== Homo sapiens CNOT4, CCR4-NOT transcription complex subunit 4 ==

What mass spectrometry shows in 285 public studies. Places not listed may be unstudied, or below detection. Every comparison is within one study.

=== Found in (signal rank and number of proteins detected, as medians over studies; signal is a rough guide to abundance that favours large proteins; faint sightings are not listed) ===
* RC-K8 cells	rank 2600 of 7800 (1 study)
* OCI-Ly1 cells	rank 2600 of 7900 (1 study)
* mammary epithelial and breast cancer cell lines	rank 2000 of 4300 (1 study)
* cancer cell lines	rank 2600 of 7300 (1 study)
* Caco-2 cells	rank 2600 of 7100 (2 studies, 370 to 4800)
* colorectal adenoma	rank 2400 of 5200 (2 studies, 2100 to 2700)
* differentiated neural progenitor cells	rank 2600 of 5900 (1 study)
* white matter	rank 2800 of 6900 (1 study)
* GP2d cells	rank 2800 of 6200 (1 study)
* 22Rv1 cells	rank 2800 of 6100 (2 studies, 2100 to 3500)
* induced neurons	rank 3200 of 8000 (2 studies, 2500 to 3900)
* urothelial cells	rank 3100 of 7500 (1 study)
* urothelial cells (Homo sapiens with BK polyomavirus)	rank 3200 of 7500 (1 study)
* Ramos cells	rank 3000 of 6700 (2 studies, 2700 to 3300)
* midbrain organoids	rank 2900 of 6300 (1 study)
* prostate cancer organoids	rank 3100 of 7100 (1 study)
* Flp-In 293 cells	rank 3300 of 7700 (1 study)
* fibroblasts (Homo sapiens with Human betaherpesvirus 5)	rank 3100 of 6900 (1 study)
* PANC-1 cells	rank 3300 of 7800 (3 studies, 2900 to 4500)
* HCT116 cells	rank 3400 of 7800 (7 studies, 3000 to 4500)
* 1321N1 cells	rank 4000 of 11000 (1 study)
* KM12L4a cells	rank 2900 of 5600 (1 study)
* fibroblasts	rank 3200 of 7000 (2 studies, 2900 to 3500)
* Kasumi-1 cells	rank 2500 of 4200 (1 study)
* kidney tubular epithelial cells	rank 3700 of 9200 (1 study)
* AML cells	rank 3200 of 6600 (1 study)
* renal proximal tubular epithelial cells (Homo sapiens with BK polyomavirus)	rank 3400 of 7500 (1 study)
* ovarian tumor	rank 3400 of 7300 (1 study)
* renal proximal tubular epithelial cells	rank 3400 of 7500 (1 study)
* MEL202 R625G-DEG cells	rank 3500 of 7900 (1 study)
* MRC-5 cells	rank 2400 of 3500 (1 study)
* SK-N-BE(2) cells	rank 3500 of 7600 (1 study)
* K562 cells	rank 3400 of 7100 (13 studies, middle half 3100 to 4100)
* OCI-AML3 cells	rank 3200 of 6000 (1 study)
* induced pluripotent stem cells	rank 3700 of 8000 (7 studies, 3000 to 5200)
* 293T cells (Homo sapiens with Severe acute respiratory syndrome coronavirus 2)	rank 3600 of 7600 (1 study)
* iPSC-derived microglia	rank 3400 of 6500 (1 study)
* fibroblasts (Homo sapiens with Murine respirovirus)	rank 3600 of 7300 (1 study)
* neural progenitor cells	rank 3400 of 6700 (2 studies, 3100 to 3800)
* 293T cells	rank 3700 of 7600 (1 study)
* glioblastoma cells	rank 3900 of 8700 (2 studies, 3200 to 4700)
* HaCaT cells (Homo sapiens with Human alphaherpesvirus 1)	rank 3200 of 5800 (1 study)
* GSC456 glioblastoma stem cells	rank 3600 of 7000 (1 study)
* lymphoma cell lines	rank 4100 of 9100 (1 study)
* prefrontal cortex	rank 4000 of 8500 (1 study)
* hTERT RPE-1 cells	rank 3800 of 7800 (2 studies, 3700 to 4000)
* dermal microvascular endothelial cells	rank 3500 of 6700 (2 studies, 3500 to 3600)
* NT2-D1 cells	rank 3000 of 4800 (1 study)
* ARPE-19 cells	rank 4000 of 8300 (1 study)
* SD-1 cells	rank 3300 of 5700 (1 study)
* MM.1S cells	rank 3600 of 6900 (4 studies, 3000 to 4100)
* Huh7 cells (Homo sapiens with Severe acute respiratory syndrome coronavirus 2)	rank 3800 of 7600 (1 study)
* H1299 cells	rank 3800 of 7500 (2 studies, 3600 to 4100)
* HMy2.C1R cells	rank 3900 of 7700 (1 study)
* ML-2 cells	rank 3400 of 5800 (1 study)
* HFFF-TERT fibroblasts (Homo sapiens with Vaccinia virus)	rank 3700 of 7200 (1 study)
* LM2 cells	rank 3800 of 7400 (1 study)
* MD55A3 cells	rank 3900 of 7700 (1 study)
* RS4;11 cells	rank 3400 of 5800 (1 study)
* KG-1 cells	rank 3500 of 6000 (1 study)
* Huh7 cells (Homo sapiens with MERS coronavirus)	rank 3700 of 6900 (1 study)
* LNCaP cells	rank 4200 of 8800 (1 study)
* NB4 cells	rank 3500 of 6000 (1 study)
* NALM-6 cells	rank 4100 of 8100 (1 study)
* U2OS cells	rank 4000 of 8000 (5 studies, 3400 to 5100)
* PL-21 cells	rank 3400 of 5700 (1 study)
* HEK293T cells	rank 3900 of 7400 (15 studies, middle half 3500 to 4200)
* UT-7 cells	rank 3500 of 5900 (1 study)
* embryonic stem cells	rank 4100 of 8100 (4 studies, 2900 to 5200)
* Huh7 cells	rank 4100 of 8200 (5 studies, 3500 to 4700)
* BT40 cells	rank 3100 of 4600 (1 study)
* HUVEC-CS cells	rank 3500 of 5900 (1 study)
* A549 cells (Homo sapiens with Influenza A virus)	rank 4300 of 8800 (2 studies, 3500 to 5100)
* LS180 cells	rank 4800 of 11000 (1 study)
* pancreatic cancer cells	rank 3900 of 7000 (2 studies, 3000 to 4700)
* MDA-MB-468 cells	rank 4800 of 11000 (1 study)
* SK-MEL-28 cells	rank 4800 of 11000 (1 study)
* SKM-1 cells	rank 3600 of 6000 (1 study)
* ovarian clear cell carcinoma cells	rank 3600 of 6100 (1 study)
* HAP1 cells	rank 4000 of 7600 (5 studies, 3400 to 5700)
* HEL92.1.7 cells	rank 3500 of 5800 (1 study)
* SUM159PT cells	rank 3800 of 6800 (2 studies, 3400 to 4300)
* melanoma cells	rank 4000 of 7400 (1 study)
* colon cancer cells	rank 3600 of 6100 (1 study)
* IMR-90 cells	rank 4100 of 7500 (1 study)
* RKO cells	rank 4000 of 7300 (3 studies, 1800 to 5000)
* KG-1a cells	rank 3700 of 6000 (1 study)
* MCF7 and T47D cells	rank 4100 of 7400 (1 study)
* ME-1 cells	rank 3600 of 5800 (1 study)
* MCF-7 cells	rank 4200 of 7800 (11 studies, middle half 3400 to 4500)
* granulosa cells	rank 3600 of 5700 (1 study)
* MM6 cells	rank 3700 of 5900 (1 study)
* Mono-Mac-6 cells	rank 3700 of 6000 (1 study)
* MIA PaCa-2 cells	rank 4000 of 7000 (3 studies, 3300 to 4800)
* left atrium	rank 3500 of 5300 (1 study)
* WM239A cells	rank 4100 of 7200 (1 study)
* iPSC-derived neural cells	rank 4400 of 8300 (1 study)
* A549-hACE2 cells (Homo sapiens with Severe acute respiratory syndrome coronavirus 2)	rank 4000 of 6700 (1 study)
* A549-ACE2 cells (Homo sapiens with Severe acute respiratory syndrome coronavirus 2)	rank 3800 of 6300 (1 study)
* A375 cells	rank 4000 of 6800 (5 studies, 3900 to 4200)
* SIG-M5 cells	rank 3700 of 5800 (1 study)
* BT-549 cells	rank 4200 of 7500 (1 study)
* Mast97 cells	rank 4600 of 8700 (1 study)
* Ishikawa cells	rank 4000 of 6800 (1 study)
* HFFF-TERT fibroblasts (Homo sapiens with Human betaherpesvirus 5)	rank 4100 of 7000 (2 studies, 3700 to 4500)
* PLB-985 cells	rank 3800 of 5900 (1 study)
* SNU-C5 cells (Homo sapiens with Escherichia coli)	rank 4700 of 9100 (1 study)
* SW620 cells	rank 4400 of 7900 (1 study)
* OCI-AML5 cells	rank 3800 of 5900 (1 study)
* HMC3 cells	rank 4400 of 8100 (2 studies, 4300 to 4500)
* SNU-C5 cells	rank 4400 of 8000 (1 study)
* EOL-1 cells	rank 3800 of 5900 (1 study)
* A-498 cells	rank 4300 of 7400 (1 study)
* A549-hACE2 cells	rank 4100 of 6700 (1 study)
* SH-SY5Y cells	rank 4600 of 8400 (9 studies, middle half 3500 to 4900)
* MAST109 cells	rank 4700 of 8700 (1 study)
* right atrium	rank 3600 of 5300 (1 study)
* BT-474 cells	rank 4500 of 8000 (2 studies, 4200 to 4800)
* iPSC-derived astrocytes (Homo sapiens with JC polyomavirus)	rank 4300 of 7600 (1 study)
* OCI-AML2 cells	rank 3900 of 6100 (1 study)
* Caco-2 cells (Homo sapiens with Severe acute respiratory syndrome coronavirus 2)	rank 3900 of 6100 (2 studies, 3000 to 4800)
* SW480 cells	rank 4600 of 8500 (3 studies, 4200 to 4900)
* KBM-7 cells	rank 4400 of 7500 (1 study)
* neurons	rank 3800 of 5800 (1 study)
* SET-2 cells	rank 3900 of 5900 (1 study)
* A549-ACE2 cells	rank 4000 of 6300 (1 study)
* kidney tubulointerstitium	rank 4200 of 6800 (1 study)
* T-REx-293 cells	rank 4800 of 8900 (1 study)
* NCI-H1568 cells	rank 4300 of 7200 (1 study)
* NCI-H1975 cells	rank 4500 of 7900 (1 study)
* SK-MEL-2 cells	rank 4600 of 8000 (1 study)
* Hs 578T cells	rank 3800 of 5500 (1 study)
* KCNR cells	rank 4800 of 8700 (1 study)
* SW1990 cells	rank 4300 of 7000 (1 study)
* fibroblasts (Homo sapiens with human cytomegalovirus)	rank 4200 of 6600 (1 study)
* embryoid bodies	rank 4400 of 7200 (1 study)
* Huh7 cells (Homo sapiens with SARS coronavirus)	rank 4100 of 6500 (1 study)
* NCI-H929 cells	rank 4800 of 8500 (1 study)
* tumor pericytes	rank 3900 of 5600 (1 study)
* double-positive cells	rank 3900 of 5800 (1 study)
* SEM cells	rank 4700 of 8100 (1 study)
* iPSC-derived cardiomyocytes	rank 5500 of 11000 (1 study)
* SW1463 cells	rank 4800 of 8600 (1 study)
* RCC4 cells	rank 4200 of 6300 (1 study)
* foreskin fibroblasts	rank 4500 of 7200 (1 study)
* TIG-3 cells	rank 4300 of 6700 (1 study)
* BLM cells	rank 4600 of 7700 (1 study)
* PC-3 cells	rank 4600 of 7500 (4 studies, 2900 to 5300)
* telencephalic organoids	rank 4000 of 5900 (1 study)
* mesenchymal stem cells	rank 4600 of 7500 (1 study)
* cortical organoids	rank 4200 of 6100 (1 study)
* THP-1 cells	rank 4200 of 6300 (4 studies, 3700 to 4200)
* HEK293 cells	rank 4700 of 7700 (15 studies, middle half 3900 to 5300)
* Flp-In T-REx 293 cells	rank 4900 of 8300 (1 study)
* hESC-derived organoids	rank 4600 of 7200 (1 study)
* MDA-MB-231 cells	rank 4700 of 7700 (7 studies, 3400 to 6100)
* HT-29 cells	rank 4900 of 8300 (4 studies, 2100 to 6400)
* A431 cells	rank 4800 of 7900 (1 study)
* OPM-2 cells	rank 4900 of 8100 (1 study)
* LNCaP AI cells	rank 4500 of 6700 (1 study)
* Calu-3 cells (Homo sapiens with Severe acute respiratory syndrome coronavirus 2)	rank 4700 of 7400 (3 studies, 4600 to 4900)
* NCI-H2030 cells	rank 4900 of 7900 (1 study)
* JJN-3 cells	rank 5000 of 8400 (1 study)
* patient-derived tumoroids	rank 4500 of 6600 (1 study)
* Jurkat cells	rank 4800 of 7700 (5 studies, 4000 to 5100)
* SK-MEL-147 cells	rank 4900 of 8000 (1 study)
* HT-1080 cells	rank 5100 of 8500 (2 studies, 4400 to 5700)
* U-937 cells	rank 4500 of 6500 (2 studies, 3900 to 5000)
* A549 cells	rank 4900 of 7700 (10 studies, middle half 4200 to 5300)
* brain	rank 4400 of 6300 (1 study)
* GAMG cells	rank 4800 of 7400 (1 study)
* LS1034 cells	rank 4900 of 7900 (1 study)
* synovial membrane	rank 4600 of 7000 (1 study)
* A2780 cells	rank 4800 of 7300 (1 study)
* prostate cancer cells	rank 5500 of 9600 (1 study)
* MV4-11 cells	rank 4900 of 7700 (2 studies, 3900 to 6000)
* iPSC-derived neuronal cells	rank 4900 of 7600 (1 study)
* Calu-3 cells	rank 4900 of 7400 (2 studies, 4700 to 5000)
* U-87 MG cells	rank 5000 of 7900 (2 studies, 4300 to 5700)
* iPSC-derived retinal pigment epithelium	rank 4900 of 7600 (1 study)
* colorectal tumor	rank 5700 of 10000 (1 study)
* lentoid bodies	rank 5300 of 8700 (1 study)
* colon organoids	rank 4900 of 7500 (1 study)
* trophectoderm-like cells	rank 5300 of 8600 (1 study)
* cholangiocytes	rank 4900 of 7500 (1 study)
* hippocampal graft (Homo sapiens with Mus musculus)	rank 5000 of 7600 (1 study)
* iPSC-derived macrophages	rank 5500 of 9100 (1 study)
* retinal pigment epithelium	rank 4900 of 7100 (1 study)
* LP-1 cells	rank 5200 of 8100 (1 study)
* medulloblastoma tumor	rank 5300 of 8300 (1 study)
* SaOS-2 cells	rank 4900 of 7000 (1 study)
* gastric cancer cell lines	rank 5100 of 7500 (1 study)
* medulloblastoma	rank 5100 of 7700 (2 studies, 5000 to 5200)
* articular chondrocytes	rank 5000 of 7200 (1 study)
* BE(2)-C cells	rank 5100 of 7400 (1 study)
* HepG2 cells	rank 5500 of 8400 (4 studies, 4400 to 6000)
* MCF10A cells	rank 5100 of 7400 (3 studies, 4700 to 6300)
* T-ALL cells	rank 5200 of 7500 (1 study)
* NCI-H660 cells	rank 5800 of 9500 (1 study)
* DLD-1 cells	rank 5800 of 9300 (2 studies, 5600 to 6100)
* leukemic stem/progenitor cells	rank 5400 of 7800 (1 study)
* LPS141 cells	rank 5600 of 8200 (1 study)
* iPSC-derived dopaminergic neurons	rank 5800 of 8800 (1 study)
* HEK293 Flp-In cells	rank 5700 of 8400 (1 study)
* Merkel cell carcinoma xenograft tumor (Homo sapiens with Mus musculus)	rank 6400 of 11000 (1 study)
* mobilized peripheral blood CD34+ cells	rank 5600 of 8300 (1 study)
* BT-20 cells	rank 5600 of 8100 (1 study)
* cultured cancer cells	rank 5700 of 8300 (1 study)
* HaCaT cells	rank 5800 of 8400 (3 studies, 3200 to 6200)
* PSN1 cells	rank 6000 of 8900 (1 study)
* lung	rank 6400 of 9800 (2 studies, 5900 to 6800)
* D283 Med cells	rank 6300 of 9600 (1 study)

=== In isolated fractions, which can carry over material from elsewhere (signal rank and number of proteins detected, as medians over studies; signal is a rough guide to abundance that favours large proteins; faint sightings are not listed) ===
* Jurkat cells, extracellular vesicles	rank 1300 of 4600 (1 study)

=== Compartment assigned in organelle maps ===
* cytosol, including cytoskeleton	HCC827 cells, MCF7 cells, NCI-H322 cells
* cytosol	NCI-H2009 cells
* ribosome	Flp-In 293 cells

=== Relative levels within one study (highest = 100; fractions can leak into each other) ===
* haematopoietic and lymphoid cancer cell lines 100, autonomic ganglia cancer cell lines 77, skin cancer cell lines 69, large intestine cancer cell lines 65, down to biliary tract cancer cell lines 34
* RKO cells 100, induced pluripotent stem cells 40, HT-29 cells 33
* fractions of neural stem cells: cytosol 100, whole 84, nucleus 46
* K562 cells 100, MOLM-16 cells 80, NOMO-1 cells 27

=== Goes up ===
* 22Rv1 prostate cancer cells vs benign RWPE-1 cells, both in MEM — human 22Rv1 prostate cancer cells vs human RWPE-1 benign prostate epithelial cells — 1.6× (n=3)
* dBET6-resistant vs parental — human A1847 ovarian cancer cells — 1.6× (n=4)
* thalidomide-degrader-resistant vs parental — human A1847 ovarian cancer cells — 1.5× (n=4)
* NS1 G184R vs NS1 G184 virus (F103/M106 background) — human A549 cells — quantified only in FM G184R (n=6)
* EBV infection (2 days) vs uninfected — primary B cells isolated from human peripheral blood and cultured — 1.4× (n=3)
* SARS-CoV-2 infection (24 h) vs mock — human Calu-3 cells — 1.3× (n=3)
* chronic BRAF-inhibitor resistant vs parental, both DMSO-treated — human K029A melanoma cells — 1.5× (n=3)
* 10-fold excess cysteine vs complete medium (24 h) — human K562 cells — 1.6× (n=4)

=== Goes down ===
* 6 Gy irradiation (48 h) vs untreated, in PBRM1 knockout cells — human 1BR3-hTERT immortalized fibroblasts — 1.4× (n=2)
* MLN4924 vs DMSO in cysteine-free medium — human HEK293T cells — 1.6× (n=4)
* narciclasine (24 h) vs DMSO — human HMC3 microglial cells — 1.5× (n=3)
* Torin2 (24 h) vs DMSO — human HMC3 microglial cells — 1.6× (n=3)
* day 7 of neuronal induction vs undifferentiated iPSCs — human iPSC-derived cells carrying doxycycline-inducible NGN2, cultured feeder-free — 1.6× (n=3)
* day 14 of neuronal induction vs undifferentiated iPSCs — human iPSC-derived cells carrying doxycycline-inducible NGN2, cultured feeder-free — 1.7× (n=3)
* day 7 of neuronal differentiation vs undifferentiated iPSCs — human KOLF2.1J iPSCs differentiated into neurons in culture — 2.4× (n=5)
* day 10 of neuronal differentiation vs undifferentiated iPSCs — human KOLF2.1J iPSCs differentiated into neurons in culture — 2.7× (n=5)
* day 14 of neuronal differentiation vs undifferentiated iPSCs — human KOLF2.1J iPSCs differentiated into neurons in culture — 3.1× (n=5)
* day 21 of neuronal differentiation vs undifferentiated iPSCs — human KOLF2.1J iPSCs differentiated into neurons in culture — 2.5× (n=5)
* day 28 of neuronal differentiation vs undifferentiated iPSCs — human KOLF2.1J iPSCs differentiated into neurons in culture — 1.8× (n=5)
* day 5 vs day 0 of doxycycline-induced NGN3 differentiation — human NGN3-inducible iPSC-derived neurons (NGN3m line) differentiated in culture — quantified only in Day 0 (n=3)
* day 5 vs day 3 of doxycycline-induced NGN3 differentiation — human NGN3-inducible iPSC-derived neurons (NGN3m line) differentiated in culture — quantified only in Day 3 (n=3)
* HSV-1 (MOI 1, 5 days) vs mock infection — human iPSC-derived (KOLF2.1J) neurons differentiated for 21 days — 1.6× (n=3)
* day 11 of differentiation vs day 0 iPSCs — human Ff-I01 iPSCs differentiated into hepatocyte-like cells in 2D culture — 1.6× (n=3)
* day 13 of differentiation vs day 0 iPSCs — human Ff-I01 iPSCs differentiated into hepatocyte-like cells in 2D culture — 1.7× (n=3)
* day 17 of differentiation vs day 0 iPSCs — human Ff-I01 iPSCs differentiated into hepatocyte-like cells in 2D culture — 2.5× (n=2)
* day 21 of differentiation vs day 0 iPSCs — human Ff-I01 iPSCs differentiated into hepatocyte-like cells in 2D culture — 1.8× (n=3)
* compound T (48 h) vs DMSO — human LNCaP cells — 1.5× (n=3)
* 100 nM crenolanib vs DMSO control — human MOLM-14 acute myeloid leukemia cells — 1.4× (n=3)
* MEK inhibitor (72 h) vs DMSO — human high-grade serous ovarian cancer cells — 3× (n=3)
* 5 uM brequinar (24 h) vs DMSO — human PaTu-8988T pancreatic cancer cells — 1.4× (n=3)
* olaparib plus abiraterone (24 h) vs untreated — patient-derived organoids from metastatic prostate cancer (line B110L) — 1.5× (n=2)
* day 18 vs day 0 of neuronal induction, 3D culture — human ReNcell neural stem cells differentiated into neurons — 1.5× (n=2)

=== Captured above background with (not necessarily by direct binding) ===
* RNA1.2 sense probe vs antisense probe — lncRNA RAP-MS pull-downs from human foreskin fibroblasts lytically infected with HCMV Toledo — quantified only in RNA1.2 sense (n=2)
* RNA4.9 sense probe vs antisense probe — lncRNA RAP-MS pull-downs from human foreskin fibroblasts lytically infected with HCMV Toledo — quantified only in RNA4.9 sense (n=2)
* wild-type TTP-APEX2 pull-down vs GFP-APEX2 pull-down — streptavidin pull-downs of APEX2-labelled proteins from human HEK293 cells expressing APEX2-fused constructs — 3.5× (n=3)
* BioID-Myc-EYA4 pull-down vs BioID-Myc alone — streptavidin pull-downs of biotinylated proteins from human HEK293T cells expressing BioID-Myc constructs — 5.5× (n=4)
* TRMT112-BirA* pull-down vs BirA* alone — BioID streptavidin pull-downs from human HEK293T cells — 3.6× (n=5)
* wild-type TTP-APEX2 pull-down vs GFP-APEX2 control — streptavidin pull-downs of APEX2-labelled proteins from doxycycline-induced human HEK293T cells expressing APEX2 fusion constructs — 5.5× (n=3)
* wild-type ZFP36L1-APEX2 pull-down vs GFP-APEX2 control — streptavidin pull-downs of APEX2-labelled proteins from human HEK293T cells expressing APEX2 fusion constructs — 2.6× (n=3)
* TurboID::SQSTM1 pull-down vs TurboID alone — streptavidin pull-downs of biotinylated proteins from human HEK-293T cells transduced with lentiviral constructs — 2.1× (n=4)
* UV crosslinked vs non-crosslinked — RNA-binding protein eRIC pull-downs from cultured patient-derived human osteosarcoma cells — 2.1× (n=8)
* MX2-TurboID fusion vs TurboID released from MX2 (T2A control), no interferon — streptavidin pull-downs of biotinylated proteins from human U87-MG cells expressing doxycycline-induced MX2 constructs with TurboID — 7× (n=4)
* MX2-TurboID fusion vs TurboID released from MX2 (T2A control), both infected with HSV-1 — streptavidin pull-downs of biotinylated proteins from human U87-MG cells expressing doxycycline-induced MX2 constructs with TurboID — 5.6× (n=4)
* Cav-1 pull-down vs IgG isotype control pull-down — anti-Cav-1 pull-downs from human XG-21 myeloma cells vs anti-IgG isotype control pull-downs from human XG-21 myeloma cells — quantified only in Cav-1 IP (n=5)

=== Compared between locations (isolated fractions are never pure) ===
* nucleus vs cytosol, resting cells — Homo sapiens CD4+ T cells — 2.6× lower (n=3)
* membrane/organelle fraction vs cytosol, resting cells — Homo sapiens CD4+ T cells — 1.8× lower (n=3)
* HepG2 cells vs PH5CH hepatocytes — Homo sapiens — 2.9× lower (n=3)
* HLE cells vs PH5CH hepatocytes — Homo sapiens — 1.7× lower (n=3)
* nucleus vs whole cell input — human neural stem cells — 1.8× lower (n=4)
* nucleus vs cytosol — human neural stem cells — 2.2× lower (n=4)
* RKO cells vs iPSCs — Homo sapiens — 2.5× higher (n=3)

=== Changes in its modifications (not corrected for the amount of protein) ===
* S2 phosphorylation (O95628): okadaic acid vs untreated — human retinal pigment epithelial cells — 1.4× lower (n=3)
* S255 phosphorylation (O95628): vvDD-IL2 vaccinia virus infection vs mock — human PANC-1 pancreatic carcinoma cells — 2.8× higher (n=4)
* S301 phosphorylation (O95628): 10% serum (10 min) vs untreated — human cardiac myocytes (HCM) in culture — 1.9× higher (n=4)
* S301 phosphorylation (O95628): 10% serum (10 min) vs untreated — human DLD-1 cells — 2.3× higher (n=4)
* S324 phosphorylation (O95628): CRP-XL (10 µg/ml, 5 min) vs resting — washed blood platelets from healthy adult volunteers — 1.9× lower (n=5)
* S324 phosphorylation (O95628): 10% serum (10 min) vs untreated — human cardiac myocytes (HCM) in culture — 3.6× lower (n=4)
* S324 phosphorylation (O95628): 10% serum (10 min) vs untreated — human ML-1 cells — 2.2× lower (n=4)
* S324 phosphorylation (O95628): 10 µM ALGERNON (72 h) vs untreated — human U251 glioblastoma cells — 2.7× lower (n=4)
* S432 phosphorylation (O95628): 30 min anti-IgM stimulation vs unstimulated, both with DMSO solvent — human BL-2 Burkitt lymphoma cells — 1.8× higher (n=2)
* S432 phosphorylation (O95628): activation for 6 h vs unstimulated — human Jurkat T cells — 2.2× higher (n=3)
* S432 phosphorylation (O95628): activation for 18 h vs unstimulated — human Jurkat T cells — 1.8× higher (n=3)
* S432 phosphorylation (O95628): differentiated adipocytes (solvent) vs preadipocytes — differentiated human SGBS adipocytes at day 12 vs human SGBS preadipocytes — 1.8× lower (n=4)
* S432 phosphorylation (O95628): LB-100 (4 µM, 12 h) vs untreated — human SW-480 colorectal adenocarcinoma cells — 1.6× higher (n=4)
* S432 phosphorylation (O95628): hypoxia and glucose deprivation vs normoxia and glucose-replete — human T24 bladder cancer cells — 1.7× lower (n=3)
* S432 phosphorylation (O95628): trametinib (1 µM, 2 h) vs DMSO — human WM239a melanoma cells stably expressing BRAF V600E — 2.2× lower (n=4)
* S71 phosphorylation (O95628): 10% serum (10 min) vs untreated — human BT-474 cells — 5.3× lower (n=4)